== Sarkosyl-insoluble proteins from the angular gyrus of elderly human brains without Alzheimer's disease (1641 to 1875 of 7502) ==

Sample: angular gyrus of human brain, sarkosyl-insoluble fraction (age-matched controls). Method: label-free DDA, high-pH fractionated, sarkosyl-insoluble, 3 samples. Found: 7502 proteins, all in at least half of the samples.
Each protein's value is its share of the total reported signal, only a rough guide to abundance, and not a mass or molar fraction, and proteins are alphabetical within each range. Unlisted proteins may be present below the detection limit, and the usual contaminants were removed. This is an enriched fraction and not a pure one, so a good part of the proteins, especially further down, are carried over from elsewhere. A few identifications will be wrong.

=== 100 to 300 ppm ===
gene	accession	protein
ABLIM3	O94929	Actin-binding LIM protein 3
ACBD6	Q9BR61	Acyl-CoA-binding domain-containing protein 6
ACSL4	O60488	Long-chain-fatty-acid--CoA ligase 4
ACSS3	Q9H6R3	Acyl-CoA synthetase short-chain family member 3, mitochondrial
ADCY9	O60503	Adenylate cyclase type 9
ADGRB2	O60241	Adhesion G protein-coupled receptor B2
ADGRB3	O60242	Adhesion G protein-coupled receptor B3
ADGRL3	Q9HAR2	Adhesion G protein-coupled receptor L3
ADH5	P11766	Alcohol dehydrogenase class-3
AHCYL1	O43865	S-adenosylhomocysteine hydrolase-like protein 1
AIFM3	Q96NN9	Apoptosis-inducing factor 3
AIMP1	Q12904	Aminoacyl tRNA synthase complex-interacting multifunctional protein 1
AK3	Q9UIJ7	GTP:AMP phosphotransferase AK3, mitochondrial
ALCAM	Q13740	CD166 antigen
ALDH3A2	P51648	Aldehyde dehydrogenase family 3 member A2
ALG2	Q9H553	Alpha-1,3/1,6-mannosyltransferase ALG2
AMER2	Q8N7J2	APC membrane recruitment protein 2
AMIGO1	Q86WK6	Amphoterin-induced protein 1
APBB1	O00213	Amyloid beta precursor protein binding family B member 1
APPL2	Q8NEU8	DCC-interacting protein 13-beta
ARHGAP12	Q8IWW6	Rho GTPase-activating protein 12
ASAP1	Q9ULH1	Arf-GAP with SH3 domain, ANK repeat and PH domain-containing protein 1
ASTN1	O14525	Astrotactin-1
ATG7	O95352	Ubiquitin-like modifier-activating enzyme ATG7
ATP1B3	P54709	Sodium/potassium-transporting ATPase subunit beta-3
ATP5PD	O75947	ATP synthase peripheral stalk subunit d, mitochondrial
ATPAF1	Q5TC12	ATP synthase mitochondrial F1 complex assembly factor 1
BASP1	P80723	Brain acid soluble protein 1
BCS1L	Q9Y276	Mitochondrial chaperone BCS1
BRINP1	O60477	BMP/retinoic acid-inducible neural-specific protein 1
BTN3A3	O00478	Butyrophilin subfamily 3 member A3
CACNA1A	O00555	Voltage-dependent P/Q-type calcium channel subunit alpha-1A
CAMK1G	Q96NX5	Calcium/calmodulin-dependent protein kinase type 1G
CAPZA2	P47755	F-actin-capping protein subunit alpha-2
CBR1	P16152	Carbonyl reductase [NADPH] 1
CCDC177	Q9NQR7	Coiled-coil domain-containing protein 177
CCDC88A	Q3V6T2	Girdin
CHDH	Q8NE62	Choline dehydrogenase, mitochondrial
CLIP3	Q96DZ5	CAP-Gly domain-containing linker protein 3
CNN1	P51911	Calponin-1
COL4A2	P08572	Collagen alpha-2(IV) chain
COPB1	P53618	Coatomer subunit beta
CORO7	P57737	Coronin-7
CPNE4	Q96A23	Copine-4
CPNE5	Q9HCH3	Copine-5
CPT1A	P50416	Carnitine O-palmitoyltransferase 1, liver isoform
CRTAC1	Q9NQ79	Cartilage acidic protein 1
CRYM	Q14894	Ketimine reductase mu-crystallin
CSPG4	Q6UVK1	Chondroitin sulfate proteoglycan 4
CYP4F11	Q9HBI6	Cytochrome P450 4F11
DAAM2	Q86T65	Disheveled-associated activator of morphogenesis 2
DDX19A	Q9NUU7	ATP-dependent RNA helicase DDX19A
DEFA1	P59665	Neutrophil defensin 1
DIRAS2	Q96HU8	GTP-binding protein Di-Ras2
DIS3	Q9Y2L1	Exosome complex exonuclease RRP44
DKC1	O60832	H/ACA ribonucleoprotein complex subunit DKC1
DMD	P11532	Dystrophin
DNAJA1	P31689	DnaJ homolog subfamily A member 1
DNAJC19	Q96DA6	Mitochondrial import inner membrane translocase subunit TIM14
DNM2	P50570	Dynamin-2
EHD1	Q9H4M9	EH domain-containing protein 1
EIF2B4	Q9UI10	Translation initiation factor eIF2B subunit delta
EIF3B	P55884	Eukaryotic translation initiation factor 3 subunit B
EIF4G1	Q04637	Eukaryotic translation initiation factor 4 gamma 1
ELOA	Q14241	Elongin-A
EMILIN3	Q9NT22	EMILIN-3
EML6	Q6ZMW3	Echinoderm microtubule-associated protein-like 6
EPHA1	P21709	Ephrin type-A receptor 1
EPN1	Q9Y6I3	Epsin-1
EVI5L	Q96CN4	EVI5-like protein
FBLL1	A6NHQ2	RNA 2'-O-methyltransferase FBLL1
FERMT2	Q96AC1	Fermitin family homolog 2
FMNL2	Q96PY5	Formin-like protein 2
FRMD5	Q7Z6J6	FERM domain-containing protein 5
GABARAPL2	P60520	Gamma-aminobutyric acid receptor-associated protein-like 2
GABRA2	P47869	Gamma-aminobutyric acid receptor subunit alpha-2
GAD2	Q05329	Glutamate decarboxylase 2
GARNL3	Q5VVW2	GTPase-activating Rap/Ran-GAP domain-like protein 3
GBE1	Q04446	1,4-alpha-glucan-branching enzyme
GDPD1	Q8N9F7	Lysophospholipase D GDPD1
GFM2	Q969S9	Ribosome-releasing factor 2, mitochondrial
GLDC	P23378	Glycine dehydrogenase (decarboxylating), mitochondrial
GMDS	O60547	GDP-mannose 4,6 dehydratase
GORASP2	Q9H8Y8	Golgi reassembly-stacking protein 2
GPR158	Q5T848	Metabotropic glycine receptor
GPS1	Q13098	COP9 signalosome complex subunit 1
GRK2	P25098	Beta-adrenergic receptor kinase 1
GRM3	Q14832	Metabotropic glutamate receptor 3
GSTM2	P28161	Glutathione S-transferase Mu 2
GSTO1	P78417	Glutathione S-transferase omega-1
GUCY1B1	Q02153	Guanylate cyclase soluble subunit beta-1
GUF1	Q8N442	Translation factor GUF1, mitochondrial
GUSB	P08236	Beta-glucuronidase
H1-4	P10412	Histone H1.4
HOGA1	Q86XE5	4-hydroxy-2-oxoglutarate aldolase, mitochondrial
IFT27	Q9BW83	Intraflagellar transport protein 27 homolog
INSR	P06213	Insulin receptor
ITPKA	P23677	Inositol-trisphosphate 3-kinase A
ITSN2	Q9NZM3	Intersectin-2
JAK1	P23458	Tyrosine-protein kinase JAK1
KCNJ10	P78508	ATP-sensitive inward rectifier potassium channel 10
KPNB1	Q14974	Importin subunit beta-1
KSR1	Q8IVT5	Kinase suppressor of Ras 1
KYAT1	Q16773	Kynurenine--oxoglutarate transaminase 1
LETMD1	Q6P1Q0	LETM1 domain-containing protein 1
LMTK2	Q8IWU2	Serine/threonine-protein kinase LMTK2
MAP1LC3B2	A6NCE7	Microtubule-associated protein 1 light chain 3 beta 2
MAP1S	Q66K74	Microtubule-associated protein 1S
MAP4K3	Q8IVH8	Mitogen-activated protein kinase kinase kinase kinase 3
MCAM	P43121	Cell surface glycoprotein MUC18
MCF2L	O15068	Guanine nucleotide exchange factor DBS
MCTS1	Q9ULC4	Malignant T-cell-amplified sequence 1
ME1	P48163	NADP-dependent malic enzyme
MFAP2	P55001	Microfibrillar-associated protein 2
MIF	P14174	Macrophage migration inhibitory factor
MOB3A	Q96BX8	MOB kinase activator 3A
MON2	Q7Z3U7	Protein MON2 homolog
MRPS22	P82650	Small ribosomal subunit protein mS22
MRTFB	Q9ULH7	Myocardin-related transcription factor B
MSH2	P43246	DNA mismatch repair protein Msh2
MT-ATP8	P03928	ATP synthase F(0) complex subunit 8
MTDH	Q86UE4	Protein LYRIC
MTMR10	Q9NXD2	Myotubularin-related protein 10
MYRIP	Q8NFW9	Rab effector MyRIP
NCDN	Q9UBB6	Neurochondrin
NCK2	O43639	Cytoplasmic protein NCK2
NCOA7	Q8NI08	Nuclear receptor coactivator 7
NCSTN	Q92542	Nicastrin
NDUFA5	Q16718	NADH dehydrogenase [ubiquinone] 1 alpha subcomplex subunit 5
NDUFB2	O95178	NADH dehydrogenase [ubiquinone] 1 beta subcomplex subunit 2, mitochondrial
NIF3L1	Q9GZT8	NIF3-like protein 1
NIPSNAP2	O75323	Protein NipSnap homolog 2
NKIRAS1	Q9NYS0	NF-kappa-B inhibitor-interacting Ras-like protein 1
NRSN1	Q8IZ57	Neurensin-1
NTPCR	Q9BSD7	Cancer-related nucleoside-triphosphatase
NTRK3	Q16288	NT-3 growth factor receptor
NUDT19	A8MXV4	Acyl-coenzyme A diphosphatase NUDT19
NWD2	Q9ULI1	NACHT and WD repeat domain-containing protein 2
OLFM2	O95897	Noelin-2
OSBPL3	Q9H4L5	Oxysterol-binding protein-related protein 3
OXCT2	Q9BYC2	Succinyl-CoA:3-ketoacid coenzyme A transferase 2, mitochondrial
PA2G4	Q9UQ80	Proliferation-associated protein 2G4
PAFAH1B3	Q15102	Platelet-activating factor acetylhydrolase IB subunit alpha1
PAK5	Q9P286	Serine/threonine-protein kinase PAK 5
PCDH1	Q08174	Protocadherin-1
PCYOX1L	Q8NBM8	Prenylcysteine oxidase 1-like
PDE12	Q6L8Q7	2',5'-phosphodiesterase 12
PDLIM5	Q96HC4	PDZ and LIM domain protein 5
PFAS	O15067	Phosphoribosylformylglycinamidine synthase
PGLS	O95336	6-phosphogluconolactonase
PHIP	Q8WWQ0	PH-interacting protein
PI4K2A	Q9BTU6	Phosphatidylinositol 4-kinase type 2-alpha
PICALM	Q13492	Phosphatidylinositol-binding clathrin assembly protein
PISD	Q9UG56	Phosphatidylserine decarboxylase proenzyme, mitochondrial
PITHD1	Q9GZP4	PITH domain-containing protein 1
PLEKHA6	Q9Y2H5	Pleckstrin homology domain-containing family A member 6
PMPCA	Q10713	Mitochondrial-processing peptidase subunit alpha
PMPCB	O75439	Mitochondrial-processing peptidase subunit beta
POLDIP2	Q9Y2S7	Polymerase delta-interacting protein 2
POTEF	A5A3E0	POTE ankyrin domain family member F
PPFIA4	O75335	Liprin-alpha-4
PPP1R12A	O14974	Protein phosphatase 1 regulatory subunit 12A
PPP6R2	O75170	Serine/threonine-protein phosphatase 6 regulatory subunit 2
PRELP	P51888	Prolargin
PREPL	Q4J6C6	Prolyl endopeptidase-like
PRKAR2A	P13861	cAMP-dependent protein kinase type II-alpha regulatory subunit
PRKN	O60260	E3 ubiquitin-protein ligase parkin
PRMT8	Q9NR22	Protein arginine N-methyltransferase 8
PRXL2A	Q9BRX8	Peroxiredoxin-like 2A
PSMD1	Q99460	26S proteasome non-ATPase regulatory subunit 1
PTPN11	Q06124	Tyrosine-protein phosphatase non-receptor type 11
PURB	Q96QR8	Transcriptional regulator protein Pur-beta
RAB11FIP2	Q7L804	Rab11 family-interacting protein 2
RAB15	P59190	Ras-related protein Rab-15
RAB39B	Q96DA2	Ras-related protein Rab-39B
RAB3C	Q96E17	Ras-related protein Rab-3C
RAB5C	P51148	Ras-related protein Rab-5C
RAP2A	P10114	Ras-related protein Rap-2a
RBM12	Q9NTZ6	RNA-binding protein 12
RBSN	Q9H1K0	Rabenosyn-5
RNH1	P13489	Ribonuclease inhibitor
RPL27A	P46776	Large ribosomal subunit protein uL15
RPL34	P49207	Large ribosomal subunit protein eL34
RTRAF	Q9Y224	RNA transcription, translation and transport factor protein
SBF2	Q86WG5	Myotubularin-related protein 13
SCAMP1	O15126	Secretory carrier-associated membrane protein 1
SCG2	P13521	Secretogranin-2
SEC24B	O95487	Protein transport protein Sec24B
SEPTIN3	Q9UH03	Neuronal-specific septin-3
SERPINA1	P01009	Alpha-1-antitrypsin
SERPINB6	P35237	Serpin B6
SFPQ	P23246	Splicing factor, proline- and glutamine-rich
SGSM1	Q2NKQ1	Small G protein signaling modulator 1
SLC1A3	P43003	Excitatory amino acid transporter 1
SLC27A1	Q6PCB7	Long-chain fatty acid transport protein 1
SNCG	O76070	Gamma-synuclein
SNRPA	P09012	U1 small nuclear ribonucleoprotein A
SNX4	O95219	Sorting nexin-4
SNX6	Q9UNH7	Sorting nexin-6
SNX9	Q9Y5X1	Sorting nexin-9
SORBS3	O60504	Vinexin
SORT1	Q99523	Sortilin
SRC	P12931	Proto-oncogene tyrosine-protein kinase Src
SRRT	Q9BXP5	Serrate RNA effector molecule homolog
STAT2	P52630	Signal transducer and activator of transcription 2
STAU2	Q9NUL3	Double-stranded RNA-binding protein Staufen homolog 2
STEAP2	Q8NFT2	Metalloreductase STEAP2
STK38L	Q9Y2H1	Serine/threonine-protein kinase 38-like
STRN	O43815	Striatin
SV2B	Q7L1I2	Synaptic vesicle glycoprotein 2B
SYNPO2	Q9UMS6	Synaptopodin-2
TBC1D15	Q8TC07	TBC1 domain family member 15
TBC1D23	Q9NUY8	TBC1 domain family member 23
TBL2	Q9Y4P3	Transducin beta-like protein 2
TCAF1	Q9Y4C2	TRPM8 channel-associated factor 1
TECPR2	O15040	Tectonin beta-propeller repeat-containing protein 2
TMEM33	P57088	Transmembrane protein 33
TMLHE	Q9NVH6	Trimethyllysine dioxygenase, mitochondrial
TMOD2	Q9NZR1	Tropomodulin-2
TNPO3	Q9Y5L0	Transportin-3
TRIM9	Q9C026	E3 ubiquitin-protein ligase TRIM9
TXNRD2	Q9NNW7	Thioredoxin reductase 2, mitochondrial
U2SURP	O15042	U2 snRNP-associated SURP motif-containing protein
UBR3	Q6ZT12	E3 ubiquitin-protein ligase UBR3
USP11	P51784	Ubiquitin carboxyl-terminal hydrolase 11
USP24	Q9UPU5	Ubiquitin carboxyl-terminal hydrolase 24
UTRN	P46939	Utrophin
VPS26B	Q4G0F5	Vacuolar protein sorting-associated protein 26B
WARS2	Q9UGM6	Tryptophan--tRNA ligase, mitochondrial
WASF1	Q92558	Actin-binding protein WASF1
WASHC5	Q12768	WASH complex subunit 5
WBP2	Q969T9	WW domain-binding protein 2
WFS1	O76024	Wolframin
XRN1	Q8IZH2	5'-3' exoribonuclease 1
YLPM1	P49750	YLP motif-containing protein 1